== Protein restriction on a high-fat diet in white adipose tissue of Fgf21 knockout mice: 5% versus 20% dietary protein ==

Mice lacking FGF21, a liver-derived hormone induced by dietary protein restriction, were fed a high-fat diet containing either 5% or 20% protein for 10 weeks. Their white adipose tissue proteomes were compared to see which diet-driven changes persist without FGF21.

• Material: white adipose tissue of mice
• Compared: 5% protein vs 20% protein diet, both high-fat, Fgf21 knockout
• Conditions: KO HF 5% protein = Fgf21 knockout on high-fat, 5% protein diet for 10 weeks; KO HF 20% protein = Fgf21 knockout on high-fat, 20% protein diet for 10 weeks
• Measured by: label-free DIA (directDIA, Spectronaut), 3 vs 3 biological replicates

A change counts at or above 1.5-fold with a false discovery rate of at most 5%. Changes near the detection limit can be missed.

Of 3820 proteins tested, none was higher and 1 lower in “KO HF 5% protein” than in “KO HF 20% protein”.

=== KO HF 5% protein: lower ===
• Orm1 Alpha-1-acid glycoprotein 1  3.6x, 3/3 agree

Alpha-1-acid glycoprotein 1 is an acute-phase plasma protein made mainly by the liver, so its level in adipose tissue may partly reflect circulating protein or blood content.